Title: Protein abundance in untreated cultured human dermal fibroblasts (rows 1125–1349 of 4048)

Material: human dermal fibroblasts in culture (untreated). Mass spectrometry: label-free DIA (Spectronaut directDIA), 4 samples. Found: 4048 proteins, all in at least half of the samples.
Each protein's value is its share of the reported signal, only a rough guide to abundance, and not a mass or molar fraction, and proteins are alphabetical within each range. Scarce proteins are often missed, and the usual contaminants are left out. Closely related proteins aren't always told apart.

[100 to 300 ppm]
- ANP32B [Q92688]
- APOE [P02649]
- ARHGEF1 [Q92888]
- ARHGEF40 [Q8TER5]
- ARSA [P15289]
- ATP2A2 [P16615]
- CES1 [P23141]
- CKAP5 [Q14008]
- COL5A1 [P20908]
- CYBRD1 [Q53TN4]
- DDT [P30046]
- DLD [P09622]
- DNM1L [O00429]
- EIF4G2 [P78344]
- ERC1 [Q8IUD2]
- GPX1 [P07203]
- HCFC1 [P51610]
- HNRNPUL1 [Q9BUJ2]
- NCOR2 [Q9Y618]
- NOSIP [Q9Y314]
- NPC2 [P61916]
- PCF11 [O94913]
- PCYT1A [P49585]
- PFKP [Q01813]
- PLCB3 [Q01970]
- POLDIP2 [Q9Y2S7]
- PSMC4 [P43686]
- PSMD10 [O75832]
- RBM8A [Q9Y5S9]
- RCN2 [Q14257]
- RPL34 [P49207]
- RPL36AL [Q969Q0]
- SCFD1 [Q8WVM8]
- SCRN1 [Q12765]
- SEC16A [O15027]
- TPT1 [P13693]
- TWF1 [Q12792]
- VPS4A [Q9UN37]

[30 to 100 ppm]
- AARS1 [P49588]
- ACAA1 [P09110]
- ACAT2 [Q9BWD1]
- ACO1 [P21399]
- ACTR3 [P61158]
- ADSS2 [P30520]
- AIFM1 [O95831]
- ALDH1B1 [P30837]
- ANP32E [Q9BTT0]
- ANXA4 [P09525]
- APEH [P13798]
- API5 [Q9BZZ5]
- APMAP [Q9HDC9]
- ARL8B [Q9NVJ2]
- ATP1B1 [P05026]
- ATP1B3 [P54709]
- BAIAP2 [Q9UQB8]
- BET1 [O15155]
- BICD2 [Q8TD16]
- CCAR2 [Q8N163]
- CCDC47 [Q96A33]
- CCS [O14618]
- CDC42EP3 [Q9UKI2]
- CIAPIN1 [Q6FI81]
- CKB [P12277]
- CNBP [P62633]
- CNPY4 [Q8N129]
- COG1 [Q8WTW3]
- COMMD9 [Q9P000]
- COPS5 [Q92905]
- CORO1B [Q9BR76]
- COX6B1 [P14854]
- CPSF6 [Q16630]
- CRYBG1 [Q9Y4K1]
- CTNND1 [O60716]
- DCN [P07585]
- DDX21 [Q9NR30]
- DDX23 [Q9BUQ8]
- DHX15 [O43143]
- DLAT [P10515]
- DNAJC9 [Q8WXX5]
- DPP9 [Q86TI2]
- ECHS1 [P30084]
- EIF2A [Q9BY44]
- EIF3H [O15372]
- EIF3I [Q13347]
- EIF3L [Q9Y262]
- EPB41L3 [Q9Y2J2]
- EPN1 [Q9Y6I3]
- EPS15L1 [Q9UBC2]
- ERH [P84090]
- FAP [Q12884]
- FBN1 [P35555]
- FHL1 [Q13642]
- FHOD1 [Q9Y613]
- G3BP2 [Q9UN86]
- GBA1 [P04062]
- GBE1 [Q04446]
- GOLGA3 [Q08378]
- GRB2 [P62993]
- GSS [P48637]
- GTF2F1 [P35269]
- H2AC21 [Q8IUE6]
- HINT2 [Q9BX68]
- HMOX1 [P09601]
- HOOK3 [Q86VS8]
- HPRT1 [P00492]
- HSD17B10 [Q99714]
- HSPH1 [Q92598]
- HYPK [Q9NX55]
- IDH3A [P50213]
- IFI35 [P80217]
- IFIT3 [O14879]
- IFITM3 [Q01628]
- IGF2BP2 [Q9Y6M1]
- IGF2R [P11717]
- IKBKG [Q9Y6K9]
- IPO7 [O95373]
- IPO9 [Q96P70]
- ITGA1 [P56199]
- JAK1 [P23458]
- KPNA4 [O00629]
- LBH [Q53QV2]
- LSM3 [P62310]
- LSM7 [Q9UK45]
- MAP4K4 [O95819]
- MAPK3 [P27361]
- METAP2 [P50579]
- MFN1 [Q8IWA4]
- MKI67 [P46013]
- MRPL16 [Q9NX20]
- MRPL40 [Q9NQ50]
- MYLK [Q15746]
- NAGK [Q9UJ70]
- NAPA [P54920]
- NBAS [A2RRP1]
- NDUFA2 [O43678]
- NDUFB11 [Q9NX14]
- NDUFB9 [Q9Y6M9]
- NDUFS6 [O75380]
- NEGR1 [Q7Z3B1]
- NNT [Q13423]
- NUFIP2 [Q7Z417]
- NUP214 [P35658]
- NUP62 [P37198]
- NUP93 [Q8N1F7]
- OTULIN [Q96BN8]
- PABPC4 [Q13310]
- PAPSS2 [O95340]
- PCBD1 [P61457]
- PDLIM2 [B3KPU0]
- PFKL [P17858]
- PHPT1 [Q9NRX4]
- PMM2 [O15305]
- POGLUT3 [Q7Z4H8]
- PPP1R14B [Q96C90]
- PPP1R21 [Q6ZMI0]
- PRCP [P42785]
- PRKAR1A [P10644]
- PRPF6 [O94906]
- PRRC2A [P48634]
- PSMA3 [P25788]
- PSMD5 [Q16401]
- PSMD6 [Q15008]
- PTGR1 [Q14914]
- PUF60 [E9PQ56]
- RAB5B [P61020]
- RAB5C [P51148]
- RAB6A [P20340]
- RAB8A [P61006]
- RABAC1 [Q9UI14]
- RAC1 [P63000]
- RAD50 [Q92878]
- RALA [P11233]
- RALY [Q9UKM9]
- RBM4 [Q9BWF3]
- RHOC [P08134]
- RND3 [P61587]
- RNPS1 [Q15287]
- RPE [Q96AT9]
- RPL8 [P62917]
- RPRD1B [Q9NQG5]
- SCAF4 [O95104]
- SDCBP [O00560]
- SEC24D [O94855]
- SECISBP2L [Q93073]
- SERPINB2 [P05120]
- SFXN3 [Q9BWM7]
- SLC9A9 [Q8IVB4]
- SLX9 [Q9NSI2]
- SMARCC2 [Q8TAQ2]
- SNRPB2 [P08579]
- SNX2 [O60749]
- SNX5 [Q9Y5X3]
- SON [P18583]
- SRP72 [O76094]
- STAM [Q92783]
- STUB1 [Q9UNE7]
- SUPT6H [Q7KZ85]
- SVIL [O95425]
- SWAP70 [Q9UH65]
- TARS1 [P26639]
- TCERG1 [O14776]
- TFAM [Q00059]
- TGFB1I1 [O43294]
- TIMM44 [O43615]
- TIMM9 [Q9Y5J7]
- TMEM115 [Q12893]
- TNS1 [Q9HBL0]
- TOP1 [P11387]
- TOP2A [P11388]
- TOP2B [Q02880]
- TRIP10 [Q15642]
- TRIR [Q9BQ61]
- UAP1 [Q16222]
- UFL1 [O94874]
- UGGT1 [Q9NYU2]
- UPF1 [Q92900]
- USP10 [Q14694]
- USP14 [P54578]
- VPS4B [O75351]
- WASH3P/WASH2P [C4AMC7]
- WASHC2A [Q641Q2]
- WTAP [Q15007]
- XRN2 [Q9H0D6]
- YIPF5 [Q969M3]
- ZNF326 [Q5BKZ1]